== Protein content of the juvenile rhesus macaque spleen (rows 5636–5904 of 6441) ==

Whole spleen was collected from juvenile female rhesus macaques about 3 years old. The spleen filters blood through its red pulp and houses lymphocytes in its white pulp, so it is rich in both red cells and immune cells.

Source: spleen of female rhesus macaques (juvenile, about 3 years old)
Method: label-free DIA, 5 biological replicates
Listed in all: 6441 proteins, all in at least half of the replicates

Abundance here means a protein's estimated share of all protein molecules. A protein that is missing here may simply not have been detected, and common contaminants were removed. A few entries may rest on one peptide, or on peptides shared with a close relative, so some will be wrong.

5636. F7AKV2; 2.9 ppm
5637. APPL2 – DCC-interacting protein 13-beta [H9EUV7]; 2.9 ppm
5638. URB2 – URB2 ribosome biosis homolog [F6YMV8]; 2.9 ppm
5639. IRF4 – Interferon regulatory factor 4 [F7A8U1]; 2.9 ppm
5640. GNPNAT1 – Glucosamine 6-phosphate N-acetyltransferase [F7BLF8]; 2.9 ppm
5641. PITPNM3 – Membrane-associated phosphatidylinositol transfer protein 3 [I2CYW6]; 2.9 ppm
5642. TP53BP2 – Tumor protein p53 binding protein 2 [F6TIN7]; 2.9 ppm
5643. RXRA – Retinoic acid receptor RXR [A0A1D5QGJ9]; 2.9 ppm
5644. TRIM32 – E3 ubiquitin-protein ligase TRIM32 [F6ZUB8]; 2.9 ppm
5645. NT5C3B – 5'-nucleotidase [H9EV66]; 2.9 ppm
5646. ACTR5 – Actin-related protein 5 [F7FIN2]; 2.9 ppm
5647. CCM2 – CCM2 scaffold protein [A0A1D5Q4X9]; 2.9 ppm
5648. A0A1D5R289; 2.9 ppm
5649. A0A1D5Q052; 2.9 ppm
5650. TRAPPC9 – Trafficking protein particle complex subunit 9 [A0A1D5QZJ0]; 2.9 ppm
5651. GALNT7 – Polypeptide N-acetylgalactosaminyltransferase [F6ZUC7]; 2.9 ppm
5652. TDP2 – Tyrosyl-DNA phosphodiesterase 2 [F6PMX6]; 2.9 ppm
5653. TRIM56 – E3 ubiquitin-protein ligase TRIM56 [G7MNW5]; 2.9 ppm
5654. DDX10 – ATP-dependent RNA helicase [F7BIN5]; 2.9 ppm
5655. EGK_09527 – Serine/threonine-protein phosphatase 4 regulatory subunit 1 [G7NKC6]; 2.8 ppm
5656. EGK_20274 – TIR domain-containing protein [G7NS94]; 2.8 ppm
5657. IRF2 – Interferon regulatory factor [B6CJX8]; 2.8 ppm
5658. BTAF1 – B-TFIID TATA-box binding protein associated factor 1 [A0A1D5Q9F4]; 2.8 ppm
5659. A0A1D5RC11; 2.8 ppm
5660. RASA4B – RAS p21 protein activator 4B [F7DVY6]; 2.8 ppm
5661. A0A1D5QIF2; 2.8 ppm
5662. HSF1 – Heat shock transcription factor 1 [A0A1D5Q735]; 2.8 ppm
5663. CHURC1 – Protein farnesyltransferase subunit beta [F6XMJ2]; 2.8 ppm
5664. TACC3 – Transforming acidic coiled-coil containing protein 3 [F6V0R2]; 2.8 ppm
5665. DPH1 – 2-(3-amino-3-carboxypropyl)histidine synthase subunit 1 [F6XHU1]; 2.8 ppm
5666. GPATCH11 – G patch domain-containing protein 11 [A0A1D5Q381]; 2.8 ppm
5667. RB1 – Retinoblastoma-associated protein [F7AZM7]; 2.8 ppm
5668. RNF123 – E3 ubiquitin-protein ligase RNF123 [G7ML89]; 2.8 ppm
5669. RIMOC1 – RAB7A interacting MON1-CCZ1 complex subunit 1 [G7MV59]; 2.8 ppm
5670. F7HF53; 2.8 ppm
5671. F2R – Proteinase-activated receptor 1 [A0A1D5R305]; 2.8 ppm
5672. A0A1D5QT81; 2.8 ppm
5673. SENP3 – SUMO specific peptidase 3 [F7HGI8]; 2.8 ppm
5674. HSD11B2 – 11-beta-hydroxysteroid dehydrogenase type 2 [F7H597]; 2.8 ppm
5675. DAPK1 – Death-associated protein kinase 1 [A0A1D5RJR8]; 2.8 ppm
5676. AFTPH – Aftiphilin [F7H927]; 2.8 ppm
5677. EGK_20129 – arginyltransferase [G7N1A2]; 2.8 ppm
5678. ANAPC2 – Anaphase-promoting complex subunit 2 [F7G3J3]; 2.8 ppm
5679. OCRL – Inositol polyphosphate 5-phosphatase OCRL [F7EWX0]; 2.8 ppm
5680. SCRN3 – Secernin 3 [F6TI34]; 2.8 ppm
5681. ADORA2A – Cytospin-A [A0A1D5Q2S7]; 2.8 ppm
5682. F7F708; 2.8 ppm
5683. NTAN1 – N-terminal asparagine amidase [F7GVW9]; 2.8 ppm
5684. C8A – Complement C8 alpha chain [F6U5Q9]; 2.8 ppm
5685. GRK5 – G protein-coupled receptor kinase [F6Q976]; 2.8 ppm
5686. PARP2 – Poly [ADP-ribose] polymerase [F7GE72]; 2.8 ppm
5687. GDAP2 – Ganglioside-induced differentiation-associated protein 2 [G7MG01]; 2.8 ppm
5688. CCDC186 – CTCL tumor antigen L14-2 [G7N162]; 2.8 ppm
5689. NTMT1 – N-terminal Xaa-Pro-Lys N-methyltransferase 1 [F7HMB4]; 2.8 ppm
5690. EGK_02484 – E3 ubiquitin-protein ligase [G7N508]; 2.8 ppm
5691. ZC3H7A – Zinc finger CCCH-type containing 7A [F6WWT4]; 2.8 ppm
5692. TRIM4 – RING-type E3 ubiquitin transferase [A0A1D5QX36]; 2.8 ppm
5693. EFEMP2 – EGF-containing fibulin-like extracellular matrix protein 2 [F6QSF0]; 2.7 ppm
5694. BCAT1 – Branched-chain-amino-acid aminotransferase [A0A1D5Q6Y3]; 2.7 ppm
5695. SYT15 – Synaptotagmin 15 [F7EXZ9]; 2.7 ppm
5696. EGK_16746 – Protein kinase domain-containing protein [G7MVJ0]; 2.7 ppm
5697. TCN2 – Transcobalamin-2 [F7G1U8]; 2.7 ppm
5698. LARS2 – leucine--tRNA ligase [G7MIU9]; 2.7 ppm
5699. A0A1D5QW30; 2.7 ppm
5700. HEATR5A – HEAT repeat-containing protein 5A [F7D6Y3]; 2.7 ppm
5701. YIPF6 – Protein YIPF [A0A1D5Q0I0]; 2.7 ppm
5702. RTL10 – G protein subunit beta 1 like [G7N393]; 2.7 ppm
5703. ATXN2 – Ataxin 2 [A0A1D5QAR8]; 2.7 ppm
5704. A0A1D5RET4; 2.7 ppm
5705. OASL – 2'-5'-oligoadenylate synthetase like [A0A1D5QMJ6]; 2.7 ppm
5706. FBLN2 – Fibulin-2 [F6UHI1]; 2.7 ppm
5707. PIKFYVE – 1-phosphatidylinositol 3-phosphate 5-kinase [F6UUQ5]; 2.7 ppm
5708. EGK_09273 – von Willebrand factor A domain-containing protein 8 [G7NK12]; 2.7 ppm
5709. EGK_11446 – Myotubularin-related protein 14 [G7MKS5]; 2.7 ppm
5710. F6SM46; 2.7 ppm
5711. MICAL2 – F-actin monooxygenase [F6XVU4]; 2.7 ppm
5712. EGK_07133 – lysophospholipase [G7NET2]; 2.7 ppm
5713. ABLIM2 – Actin binding LIM protein family member 2 [A0A1D5RFI2]; 2.7 ppm
5714. LIMK2 – E3 ubiquitin-protein ligase RNF [F6YXQ1]; 2.7 ppm
5715. NRIP2 – Nuclear receptor interacting protein 2 [A0A1D5RGW8]; 2.7 ppm
5716. NAB2 – NGFI-A binding protein 2 [F6UTW3]; 2.7 ppm
5717. A0A0A0MQ66; 2.7 ppm
5718. MED15 – Mediator of RNA polymerase II transcription subunit 15 [F6QGI0]; 2.7 ppm
5719. PIP4K2B – 1-phosphatidylinositol-5-phosphate 4-kinase [F7EFB3]; 2.7 ppm
5720. A0A1D5RFK7; 2.7 ppm
5721. ARID2 – AT-rich interactive domain-containing protein 2 [F7DCF7]; 2.7 ppm
5722. F7HS50; 2.7 ppm
5723. EGK_15996 – Cytochrome P450 [G7MTL1]; 2.7 ppm
5724. MRPS33 – Small ribosomal subunit protein mS33 [F7HBG1]; 2.7 ppm
5725. MMAA – Metabolism of cobalamin associated A [F7GUL5]; 2.7 ppm
5726. SCARF2 – Kelch-like protein 22 [F7HGC9]; 2.7 ppm
5727. ABCA1 – P-type phospholipid transporter [G7NEL5]; 2.7 ppm
5728. G7NR15; 2.7 ppm
5729. HEATR3 – HEAT repeat-containing protein 3 [F7G6J0]; 2.7 ppm
5730. EGK_10215 – Serine/threonine-protein kinase N1 [G7NLZ8]; 2.7 ppm
5731. TRIP11 – Thyroid hormone receptor interactor 11 [F7HFF2]; 2.7 ppm
5732. STARD10 – StAR related lipid transfer domain containing 10 [A0A1D5RCW9]; 2.7 ppm
5733. CDK17 – cyclin-dependent kinase [F7ATI3]; 2.7 ppm
5734. ITFG1 – Integrin alpha FG-GAP repeat containing 1 [F6RCT6]; 2.7 ppm
5735. AZGP1 – Zinc-alpha-2-glycoprotein [F6YWS9]; 2.7 ppm
5736. IGFBP4 – Insulin-like growth factor-binding protein 4 [F7HF07]; 2.7 ppm
5737. EGK_03188 – Selenoprotein O [G7N4E1]; 2.7 ppm
5738. EPB41L1 – Erythrocyte membrane protein band 4.1 like 1 [A0A1D5QHX2]; 2.7 ppm
5739. SPEN – Msx2-interacting protein [A0A1D5R6E8]; 2.6 ppm
5740. ZFP91 – E3 ubiquitin-protein ligase ZFP91 [A0A1D5QC23]; 2.6 ppm
5741. RFC1 – Replication factor C subunit 1 [A0A1D5RA87]; 2.6 ppm
5742. CABIN1 – Calcineurin binding protein 1 [A0A1D5QDL0]; 2.6 ppm
5743. F7GAP2; 2.6 ppm
5744. A0A1D5QV47; 2.6 ppm
5745. A0A1D5QTA7; 2.6 ppm
5746. RMDN2 – Regulator of microtubule dynamics protein 2 [F6SF31]; 2.6 ppm
5747. PTPN22 – protein-tyrosine-phosphatase [A0A1D5QSG6]; 2.6 ppm
5748. RSBN1L – Round spermatid basic protein 1 like [F7EGH5]; 2.6 ppm
5749. EGK_12623 – Non-structural maintenance of chromosomes element 1 homolog [G7NQF5]; 2.6 ppm
5750. QSOX2 – Sulfhydryl oxidase [F7AGY8]; 2.6 ppm
5751. ARL14EP – ADP ribosylation factor like GTPase 14 effector protein [F6WJ21]; 2.6 ppm
5752. OSBPL8 – Oxysterol-binding protein [A0A1D5R0T7]; 2.6 ppm
5753. NUP42 – Nucleoporin NUP42 [F7G4R2]; 2.6 ppm
5754. TMC6 – Transmembrane channel-like protein [F7HKQ8]; 2.6 ppm
5755. PGS1 – CDP-diacylglycerol--glycerol-3-phosphate 3-phosphatidyltransferase [F7HSB2]; 2.6 ppm
5756. PTGIS – Prostacyclin synthase [F7F0C0]; 2.6 ppm
5757. NCOA6 – Nuclear receptor coactivator 6 [A0A1D5R718]; 2.6 ppm
5758. EGK_17297 – Myotubularin-related protein 10 [G7MW87]; 2.6 ppm
5759. ARIH2 – E3 ubiquitin-protein ligase ARIH2 [H9ET84]; 2.6 ppm
5760. HMCES – Abasic site processing protein HMCES [A0A1D5RJG4]; 2.6 ppm
5761. TUBGCP2 – Gamma-tubulin complex component [F6VFC0]; 2.6 ppm
5762. MPHOSPH6 – M-phase phosphoprotein 6 [F6ZF06]; 2.6 ppm
5763. A4LAA8 – 2-5A-dependent ribonuclease; 2.6 ppm
5764. CYP39A1 – Cytochrome P450 family 39 subfamily A member 1 [A0A1D5Q402]; 2.6 ppm
5765. COA4 – Coiled-coil-helix-coiled-coil-helix domain-containing protein 8 [F7E4U8]; 2.6 ppm
5766. F6Y6M6; 2.6 ppm
5767. A0A1D5RAM7; 2.6 ppm
5768. RALGAPB – Ral GTPase-activating protein subunit beta [H9ZBI4]; 2.6 ppm
5769. SCFD2 – Sec1 family domain containing 2 [F7H4G0]; 2.6 ppm
5770. ECM1 – Extracellular matrix protein 1 [F7H532]; 2.6 ppm
5771. A0A1D5QA16; 2.6 ppm
5772. KCTD18 – Potassium channel tetramerization domain containing 18 [A0A1D5QD19]; 2.6 ppm
5773. COCH – Cochlin [F6XMZ4]; 2.6 ppm
5774. ABCC3 – ATP binding cassette subfamily C member 3 [F7F9V4]; 2.6 ppm
5775. PACSIN3 – Protein kinase C and casein kinase substrate in neurons 3 [G7NDG4]; 2.6 ppm
5776. A0A1D5QUY2; 2.6 ppm
5777. EGK_00561 – EVA1 domain-containing protein [G7MFW1]; 2.6 ppm
5778. RRP1 – Ribosomal RNA processing 1 [F7EQP3]; 2.6 ppm
5779. DBR1 – Lariat debranching enzyme [F6V8K9]; 2.6 ppm
5780. PPP1R13L – Protein phosphatase 1 regulatory subunit 13 like [F6YS07]; 2.6 ppm
5781. MAP3K7 – Mitogen-activated protein kinase kinase kinase 7 [F7GDY4]; 2.6 ppm
5782. CWC27 – Spliceosome-associated protein CWC27 homolog [H9FNL7]; 2.6 ppm
5783. PEX16 – Peroxisomal membrane protein PEX16 [A0A1D5RGL5]; 2.6 ppm
5784. RBM12B – RNA-binding protein 12B [G7MZR8]; 2.6 ppm
5785. CD93 – Complement component C1q receptor [F7C9U4]; 2.6 ppm
5786. A0A1D5RAD9; 2.5 ppm
5787. F7BPT8; 2.5 ppm
5788. A0A1D5QMH5; 2.5 ppm
5789. DHX36 – ATP-dependent DNA/RNA helicase DHX36 [F6U0W0]; 2.5 ppm
5790. ZNRF2 – E3 ubiquitin-protein ligase ZNRF2 [F7E8G6]; 2.5 ppm
5791. MAU2 – MAU2 chromatid cohesion factor homolog [A0A1D5RCJ9]; 2.5 ppm
5792. ZBTB7A – Zinc finger and BTB domain-containing protein 7A [H9F1J0]; 2.5 ppm
5793. KIAA2013 – KIAA2013 [F7FF73]; 2.5 ppm
5794. CLIP2 – CAP-Gly domain containing linker protein 2 [A0A1D5QUC1]; 2.5 ppm
5795. PDCD2L – Programmed cell death 2 like [F6TLP6]; 2.5 ppm
5796. MED4 – Mediator of RNA polymerase II transcription subunit 4 [A0A1D5QCL7]; 2.5 ppm
5797. EGK_18884 – Ankyrin-1 [G7MZ70]; 2.5 ppm
5798. LAT2 – Linker for activation of T cells family member 2 [A0A1D5QFM2]; 2.5 ppm
5799. TFRC – Transferrin receptor protein 1 [F6UX47]; 2.5 ppm
5800. ABCA8 – ATP binding cassette subfamily A member 8 [A0A1D5QKQ4]; 2.5 ppm
5801. EPN2 – Epsin 2 [F6WJE1]; 2.5 ppm
5802. A0A1D5QIP5; 2.5 ppm
5803. CHCHD1 – Coiled-coil-helix-coiled-coil-helix domain containing 1 [F6Q8D5]; 2.5 ppm
5804. SZT2 – SZT2 subunit of KICSTOR complex [F7GXW0]; 2.5 ppm
5805. EGK_09083 – Amino acid transporter transmembrane domain-containing protein [G7NH89]; 2.5 ppm
5806. NFU1 – NFU1 iron-sulfur cluster scaffold homolog, mitochondrial [G7NA86]; 2.5 ppm
5807. DOP1B – DOP1 leucine zipper like protein B [F6RG65]; 2.5 ppm
5808. INTS6 – Integrator complex subunit 6 [F6XPX4]; 2.5 ppm
5809. REEP6 – Receptor expression-enhancing protein [I0FWF5]; 2.5 ppm
5810. EGK_19873 – Uncharacterized protein [G7N2H7]; 2.5 ppm
5811. TAOK2 – Serine/threonine-protein kinase TAO2 [F6UD15]; 2.5 ppm
5812. MAP3K2 – mitogen-activated protein kinase kinase kinase [F6YLW2]; 2.5 ppm
5813. PPFIBP2 – PPFIA binding protein 2 [F7ARI0]; 2.5 ppm
5814. AP5S1 – Protein C20orf29 [G7N2V4]; 2.5 ppm
5815. A0A1D5QJZ0; 2.5 ppm
5816. BRD1 – Bromodomain containing 1 [F6YK10]; 2.5 ppm
5817. AQP3 – Aquaporin-3 [F7EHP2]; 2.5 ppm
5818. A0A1D5R3C6; 2.5 ppm
5819. IRF9 – Interferon regulatory factor 9 [G7MX63]; 2.5 ppm
5820. ABCB8 – Mitochondrial potassium channel ATP-binding subunit [F6W6S0]; 2.5 ppm
5821. LOC695267 – Supervillin [A0A1D5R7D9]; 2.5 ppm
5822. EMC3 – ER membrane protein complex subunit 3 [G7MKR4]; 2.5 ppm
5823. BRMS1 – BRMS1 transcriptional repressor and anoikis regulator [F6XMN8]; 2.5 ppm
5824. RGCC – Regulator of cell cycle [F6PM60]; 2.5 ppm
5825. MAZ – Myc-associated zinc finger protein [F6SY46]; 2.4 ppm
5826. MED14 – Mediator of RNA polymerase II transcription subunit 14 [A0A1D5Q627]; 2.4 ppm
5827. RAB2B – small monomeric GTPase [G7MWT0]; 2.4 ppm
5828. A0A1D5Q875; 2.4 ppm
5829. A0A1D5QHN1; 2.4 ppm
5830. BTN2A1 – RING-type E3 ubiquitin transferase [F6S110]; 2.4 ppm
5831. ZNF514 – Small ribosomal subunit protein uS5m [H9FYL6]; 2.4 ppm
5832. RNGTT – mRNA-capping enzyme [H9EQ55]; 2.4 ppm
5833. EGK_13296 – GC-rich sequence DNA-binding factor 1 [G7MN17]; 2.4 ppm
5834. HMG20A – High mobility group protein 20A [G7MYE9]; 2.4 ppm
5835. RHBDF2 – Inactive rhomboid protein [F6Y4X6]; 2.4 ppm
5836. USP19 – Ubiquitin carboxyl-terminal hydrolase 19 [F7GZU8]; 2.4 ppm
5837. EGK_14326 – Retinoic acid receptor responder protein 2 [G7MNA0]; 2.4 ppm
5838. IMPA2 – Inositol-1-monophosphatase [F7D8V3]; 2.4 ppm
5839. FOXP1 – Forkhead box P1 [F7HDG5]; 2.4 ppm
5840. EGK_12318 – Lipase maturation factor [G7NQQ9]; 2.4 ppm
5841. EGK_09329 – Ribonuclease H2 subunit B [G7NK55]; 2.4 ppm
5842. UQCC1 – Ubiquinol-cytochrome c reductase complex assembly factor 1 [F7D3B7]; 2.4 ppm
5843. F6Y9C8; 2.4 ppm
5844. F6STL9; 2.4 ppm
5845. ENOSF1 – Enolase superfamily member 1 [A0A1D5QQZ3]; 2.4 ppm
5846. EGK_15956 – All-trans-retinol dehydrogenase [NAD(+)] ADH7 [G7MTH6]; 2.4 ppm
5847. OSGEPL1 – N(6)-L-threonylcarbamoyladenine synthase [G7N8H8]; 2.4 ppm
5848. RIT1 – small monomeric GTPase [H9FY34]; 2.4 ppm
5849. TOE1 – Target of EGR1 protein 1 [A0A1D5Q3V7]; 2.4 ppm
5850. CNST – Consortin, connexin sorting protein [F6W7Z8]; 2.4 ppm
5851. CTSF – Cathepsin F [F7HER0]; 2.4 ppm
5852. UNC119B – Protein unc-119 homolog B [I0FGY1]; 2.4 ppm
5853. F7GSE6; 2.4 ppm
5854. UBR7 – Putative E3 ubiquitin-protein ligase UBR7 [F6XGW3]; 2.4 ppm
5855. HIRA – Protein HIRA [F6YJS8]; 2.4 ppm
5856. PDK2 – Protein-serine/threonine kinase [G7NHF8]; 2.4 ppm
5857. A0A1D5Q2U9; 2.4 ppm
5858. ALG3 – Dol-P-Man:Man(5)GlcNAc(2)-PP-Dol alpha-1,3-mannosyltransferase [A0A1D5QZL3]; 2.4 ppm
5859. WIPI1 – WD repeat domain phosphoinositide-interacting protein 1 [F7F2W8]; 2.4 ppm
5860. TLR2 – Toll-like receptor 2 [B3Y618]; 2.4 ppm
5861. BRIX1 – Ribosome biogenesis protein BRX1 homolog [A0A1D5RA59]; 2.4 ppm
5862. HDAC3 – Histone deacetylase 3 [H9G1C1]; 2.4 ppm
5863. SMIM1 – Small integral membrane protein 1 [H9Z8S9]; 2.4 ppm
5864. F7GYP6; 2.4 ppm
5865. EGK_03871 – Protein MON2 homolog [G7N7I5]; 2.4 ppm
5866. LDLRAP1 – Low density lipoprotein receptor adapter protein 1 [H9EV37]; 2.4 ppm
5867. A0A1D5QU54; 2.4 ppm
5868. LOC713553 – RNA binding motif protein 4B [G7NC45]; 2.4 ppm
5869. TRIM33 – E3 ubiquitin-protein ligase TRIM33 [F7GNF8]; 2.4 ppm
5870. PHF3 – PHD finger protein 3 [F7H0T5]; 2.4 ppm
5871. HTRA1 – Serine protease HTRA1 [H9FX91]; 2.4 ppm
5872. ITM2B – Integral membrane protein 2 [F7B0D0]; 2.4 ppm
5873. MINK1 – non-specific serine/threonine protein kinase [A0A1D5Q0J9]; 2.4 ppm
5874. GIMAP6 – GTPase, IMAP family member 6 [F7H8E9]; 2.4 ppm
5875. FRYL – FRY like transcription coactivator [A0A1D5QJF0]; 2.4 ppm
5876. SBF2 – SET binding factor 2 [F7HJS9]; 2.4 ppm
5877. F6YUN7; 2.3 ppm
5878. DUSP22 – JNK pathway associated phosphatase [F7A8S7]; 2.3 ppm
5879. WDR83 – WD repeat domain-containing protein 83 [F7BVY1]; 2.3 ppm
5880. LRG1 – Leucine rich alpha-2-glycoprotein 1 [F7HCV8]; 2.3 ppm
5881. UBR2 – E3 ubiquitin-protein ligase [F6VQB6]; 2.3 ppm
5882. F6WWV1; 2.3 ppm
5883. SOWAHC – Sosondowah ankyrin repeat domain family member C [F7GZJ1]; 2.3 ppm
5884. KIAA0100 – KIAA0100 [A0A1D5Q1M8]; 2.3 ppm
5885. EGK_19037 – RPE-spondin [G7MZJ3]; 2.3 ppm
5886. MKNK1 – non-specific serine/threonine protein kinase [F6TJU6]; 2.3 ppm
5887. A0A1D5RFK3; 2.3 ppm
5888. A0A1D5Q1G1; 2.3 ppm
5889. ATP6V0C – V-type proton ATPase proteolipid subunit [F6QD23]; 2.3 ppm
5890. ARHGEF17 – Rho guanine nucleotide exchange factor 17 [F7DFN9]; 2.3 ppm
5891. A0A1D5Q7W8; 2.3 ppm
5892. CD33 – CD33 molecule [A0A1D5QDF7]; 2.3 ppm
5893. EGK_05211 – Dual E2 ubiquitin-conjugating enzyme/E3 ubiquitin-protein ligase BIRC6 [G7N9T2]; 2.3 ppm
5894. EGK_08613 – Carbonic anhydrase [G7NI02]; 2.3 ppm
5895. TAF9B – TATA-box binding protein associated factor 9b [F6SFX7]; 2.3 ppm
5896. SDF4 – 45 kDa calcium-binding protein [H9FVA4]; 2.3 ppm
5897. A0A1D5QG13; 2.3 ppm
5898. SMAD4 – Mothers against decapentaplegic homolog [A0A1D5QTT6]; 2.3 ppm
5899. A0A1D5QKI2; 2.3 ppm
5900. UFSP2 – Ufm1-specific protease 2 [A0A1D5R3L3]; 2.3 ppm
5901. SDF2 – Stromal cell-derived factor 2 [G7NGK2]; 2.3 ppm
5902. FAM50A – XAP-5 protein [H9Z2S8]; 2.3 ppm
5903. ITGA7 – Integrin subunit alpha 7 [A0A1D5QL76]; 2.3 ppm
5904. TRIM26 – Tripartite motif-containing protein 26 [Q5TM56]; 2.3 ppm